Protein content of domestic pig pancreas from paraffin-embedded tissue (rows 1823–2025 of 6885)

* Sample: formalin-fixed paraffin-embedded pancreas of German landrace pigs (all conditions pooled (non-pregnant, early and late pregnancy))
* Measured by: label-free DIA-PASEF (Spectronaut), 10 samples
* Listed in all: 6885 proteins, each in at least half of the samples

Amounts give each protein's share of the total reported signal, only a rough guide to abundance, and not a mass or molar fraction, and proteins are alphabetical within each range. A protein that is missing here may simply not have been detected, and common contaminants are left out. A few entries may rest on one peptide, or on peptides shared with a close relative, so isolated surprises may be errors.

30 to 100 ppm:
Gene	Description
A1CF	APOBEC1 complementation factor
ABCC3	ABC-type glutathione-S-conjugate transporter
ACTL6A	Actin like 6A
ADAM10	Disintegrin and metalloproteinase domain-containing protein 10
ADSS2	Adenylosuccinate synthetase isozyme 2
AHSA1	Activator of HSP90 ATPase activity 1
AIDA	Axin interactor, dorsalization associated
AIMP2	Aminoacyl tRNA synthase complex-interacting multifunctional protein 2
AKAP12	A-kinase anchoring protein 12
AMBP	Protein AMBP
AP1S1	AP complex subunit sigma
AP2A2	Adaptor related protein complex 2 subunit alpha 2
AP2B1	AP complex subunit beta
ARHGAP1	Rho GTPase activating protein 1
ARID4A	AT-rich interaction domain 4A
ARL6IP5	PRA1 family protein 3
ARSA	Arylsulfatase A
ATL3	Atlastin GTPase 3
ATP5IF1	ATPase inhibitor, mitochondrial
BASP1	Brain acid soluble protein 1
BOLA1	BolA family member 1
BTF3	Transcription factor BTF3
CAB39	Calcium binding protein 39
CAST	Calpastatin
CDC5L	Cell division cycle 5 like
CDH13	Cadherin-13
CELF1	CUGBP Elav-like family member 1
CHCHD2	Coiled-coil-helix-coiled-coil-helix domain containing 2
CHID1	Chitinase domain-containing protein 1
CHMP6	Charged multivesicular body protein 6
CLIP1	CAP-Gly domain containing linker protein 1
CLPP	ATP-dependent Clp protease proteolytic subunit
CLUH	Clustered mitochondria protein homolog
CNOT1	CCR4-NOT transcription complex subunit 1
CNPY3	Protein canopy homolog 3
COG6	Conserved oligomeric Golgi complex subunit 6
COG7	Conserved oligomeric Golgi complex subunit 7
COL12A1	Collagen type XII alpha 1 chain
COPS4	COP9 signalosome complex subunit 4
COQ3	Ubiquinone biosynthesis O-methyltransferase, mitochondrial
COX7A2	Cytochrome c oxidase subunit 7A2, mitochondrial
CPT1B	Carnitine O-palmitoyltransferase 1, muscle isoform
CREB1	Cyclic AMP-responsive element-binding protein 1 isoform B
CSTF2	Cleavage stimulation factor subunit 2
CTNNBL1	Catenin beta like 1
CYFIP1	Cytoplasmic FMR1 interacting protein 1
DARS2	Aspartyl-tRNA synthetase 2, mitochondrial
DCTN4	Dynactin subunit 4
DNAJC8	DnaJ heat shock protein family (Hsp40) member C8
DPAGT1	UDP-N-acetylglucosamine--dolichyl-phosphate N-acetylglucosaminephosphotransferase
DPYSL3	Dihydropyrimidinase like 3
DR1	Protein Dr1
DSC2	Desmocollin 2
DTD1	D-aminoacyl-tRNA deacylase
DYNLRB2	Dynein light chain roadblock
ECHDC2	Enoyl-CoA hydratase domain containing 2
ECHDC3	Enoyl-CoA hydratase domain-containing protein 3, mitochondrial
ECPAS	Ecm29 proteasome adaptor and scaffold
EEA1	Early endosome antigen 1
EIF2B1	Translation initiation factor eIF-2B subunit alpha
ELP3	Elongator complex protein 3
ENPP1	Ectonucleotide pyrophosphatase/phosphodiesterase 1
EPS8L2	EPS8 like 2
ESM1	Endothelial cell specific molecule 1
EXOSC4	Exosome complex component RRP41
FAM114A1	Family with sequence similarity 114 member A1
FAM98C	Family with sequence similarity 98 member C
FBLN5	Fibulin 5
FDXR	NADPH:adrenodoxin oxidoreductase, mitochondrial
FOCAD	Focadhesin
FPGT	Fucose-1-phosphate guanylyltransferase
FXR2	FMR1 autosomal homolog 2
FXYD2	FXYD domain-containing ion transport regulator
GALNS	N-acetylgalactosamine-6-sulfatase
GBF1	Golgi brefeldin A resistant guanine nucleotide exchange factor 1
GEMIN5	Gem nuclear organelle associated protein 5
GGA1	Golgi associated, gamma adaptin ear containing, ARF binding protein 1
GGCT	gamma-glutamylcyclotransferase
GLB1	Beta-galactosidase
GLG1	Golgi apparatus protein 1
GLS2	glutaminase
GLYCTK	Glycerate kinase
GNG10	Guanine nucleotide-binding protein subunit gamma
H3C1	Histone H2A/H2B/H3 domain-containing protein
HDAC1	Histone deacetylase 1
HEATR3	HEAT repeat containing 3
HEBP2	Heme binding protein 2
HMGA1	High mobility group protein HMG-I/HMG-Y
HMGB2	High mobility group protein B2
HMGN4	High mobility group nucleosomal binding domain 4
HS1BP3	HCLS1 binding protein 3
HTATIP2	Oxidoreductase HTATIP2
HTRA2	HTRA2 serine protease
INHCA	Inhibitor of carbonic anhydrase
IPO4	Importin 4
ITPA	Inosine triphosphate pyrophosphatase
LAMTOR5	Ragulator complex protein LAMTOR5
LEMD2	LEM domain containing 2
LLGL2	LLGL scribble cell polarity complex component 2
LRRC40	Leucine-rich repeat-containing protein 40
LSM2	U6 snRNA-associated Sm-like protein LSm2
LSM8	U6 snRNA-associated Sm-like protein LSm8
LYPLA2	palmitoyl-protein hydrolase
M6PR	Mannose-6-phosphate receptor, cation dependent
MAOA	Amine oxidase [flavin-containing] A
MAP2	Microtubule-associated protein
MAP2K1	Dual specificity mitogen-activated protein kinase kinase 1
MAPRE2	Microtubule-associated protein RP/EB family member 2
METAP2	Methionine aminopeptidase 2
METTL26	Methyltransferase-like 26
MGLL	Monoglyceride lipase
MINDY1	Ubiquitin carboxyl-terminal hydrolase
MIX23	Protein MIX23
MON1A	Vacuolar fusion protein MON1 homolog
MRPS17	28S ribosomal protein S17, mitochondrial
MSI2	Musashi RNA binding protein 2
NAA25	N-alpha-acetyltransferase 25, NatB auxiliary subunit
NAPG	Gamma-soluble NSF attachment protein
NDUFB9	NADH dehydrogenase [ubiquinone] 1 beta subcomplex subunit 9
NDUFS5	NADH dehydrogenase [ubiquinone] iron-sulfur protein 5
NEK7	NEK6-subfamily protein kinase
NEMF	Nuclear export mediator factor
NFKB1	Nuclear factor NF-kappa-B p105 subunit
NFXL1	Nuclear transcription factor, X-box binding like 1
NHLRC3	NHL repeat containing 3
NIBAN1	Protein Niban
NMD3	60S ribosomal export protein NMD3
NPLOC4	NPL4 homolog, ubiquitin recognition factor
OS9	Endoplasmic reticulum lectin
OTULIN	OTU deubiquitinase with linear linkage specificity
P15982	SLA class II histocompatibility antigen, DQ haplotype C beta chain
PCNP	PEST proteolytic signal-containing nuclear protein
PCSK1	Neuroendocrine convertase 1
PDHX	Dihydrolipoamide acetyltransferase component of pyruvate dehydrogenase complex
PIN4	Peptidyl-prolyl cis-trans isomerase
PIP4K2C	Phosphatidylinositol 5-phosphate 4-kinase type-2 gamma
PLEKHA7	Pleckstrin homology domain containing A7
PLS3	Plastin-3
PLXNB2	Plexin B2
PPM1A	Protein phosphatase 1A
PRKAA1	5'-AMP-activated protein kinase catalytic subunit alpha-1
PRPF40A	Pre-mRNA processing factor 40 homolog A
PRPSAP1	Phosphoribosyl pyrophosphate synthetase associated protein 1
PRPSAP2	Sodium/mannose cotransporter SLC5A10
PRRC2C	Proline rich coiled-coil 2C
PRUNE2	Protein prune homolog 2
PRX	Periaxin
PSMB6	Proteasome 20S subunit beta 6
PTGIS	Prostacyclin synthase
RAB3C	Ras-related protein Rab-3
RABEP2	Rab GTPase-binding effector protein 2
RANBP1	RAN binding protein 1
RANBP3	RAN binding protein 3
RBBP9	RB binding protein 9, serine hydrolase
REEP6	Receptor expression-enhancing protein 6
RETREG3	Reticulophagy regulator 3
RPF2	Ribosome production factor 2 homolog
RPRD1B	Regulation of nuclear pre-mRNA domain-containing protein
RUFY2	RUN and FYVE domain containing 2
RWDD4	RWD domain containing 4
SACM1L	Phosphatidylinositol-3-phosphatase SAC1
SCRIB	Scribble planar cell polarity protein
SDHC	Succinate dehydrogenase cytochrome b560 subunit, mitochondrial
SELENOF	Selenoprotein F
SEPTIN11	Septin
SERF1A	Small EDRK-rich factor 1 isoform 2
SH3BGRL	SH3 domain-binding glutamic acid-rich-like protein 1
SHROOM2	Shroom family member 2
SKP1	S-phase kinase-associated protein 1
SLC39A7	Zinc transporter SLC39A7
SNRPB2	Small nuclear ribonucleoprotein polypeptide B2
SON	SON DNA and RNA binding protein
SPTLC1	Serine palmitoyltransferase 1
SRA1	Steroid receptor RNA activator 1
SREK1	Splicing regulatory glutamic acid and lysine rich protein 1
ST14	Suppression of tumorigenicity 14
STX7	Syntaxin-7
SUCLA2	Succinate--CoA ligase [ADP-forming] subunit beta, mitochondrial
SUGT1	SGT1 homolog, MIS12 kinetochore complex assembly cochaperone
SUPT5H	Transcription elongation factor SPT5
SURF1	SURF1-like protein
TARS3	threonine--tRNA ligase
TIAL1	TIA1 cytotoxic granule associated RNA binding protein like 1
TJP2	Tight junction protein 2
TM7SF2	Delta(14)-sterol reductase isoform 1
TMEM205	Transmembrane protein 205
TMEM43	Transmembrane protein 43
TMSB10	Thymosin beta-10
TMX2	Thioredoxin-related transmembrane protein 2
TRIM24	Tripartite motif containing 24
TRMT1	tRNA (guanine(26)-N(2))-dimethyltransferase
TSPAN6	Tetraspanin
TUBA1A	Tubulin alpha-1A chain
TUT7	RNA uridylyltransferase
UAP1L1	UDP-N-acetylglucosamine pyrophosphorylase 1 like 1
UBE2J1	E2 ubiquitin-conjugating enzyme
VPS26B	VPS26, retromer complex component B
VTI1B	Vesicle transport through interaction with t-SNAREs 1B
WASL	WASP like actin nucleation promoting factor
WNK1	Serine/threonine-protein kinase WNK1
XPO7	Exportin 7
ZRANB2	Zinc finger Ran-binding domain-containing protein 2
ZYX	Zyxin